**PF3D7_1116100, Serine esterase, putative, Plasmodium falciparum [C6S3F2]**

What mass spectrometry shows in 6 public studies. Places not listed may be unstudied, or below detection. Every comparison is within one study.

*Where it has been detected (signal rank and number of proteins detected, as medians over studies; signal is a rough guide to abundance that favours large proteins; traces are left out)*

gametocytes  rank 250 of 4300 (1 study)
cultured cells (Plasmodium falciparum with Homo sapiens)  rank 1300 of 2500 (1 study)
cultured cells  rank 2300 of 3800 (2 studies, 2000 to 2600)
asexual blood stage (Plasmodium falciparum with Homo sapiens)  rank 3200 of 5900 (1 study)

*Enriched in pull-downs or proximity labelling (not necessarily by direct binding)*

Sal alk probe pull-down vs DMSO vehicle [streptavidin pull-downs of click-labelled lysates from Plasmodium falciparum W2 blood-stage parasites]: quantified only in Sal alk probe (n=3, technical repeats)
PhIL1-BirA-GFP with biotin vs wild-type 3D7 with biotin [streptavidin pull-downs from Plasmodium falciparum PfPhIL1-BirA-GFP blood-stage parasites vs streptavidin pull-downs from Plasmodium falciparum 3D7 blood-stage parasites]: 7.3x (n=2)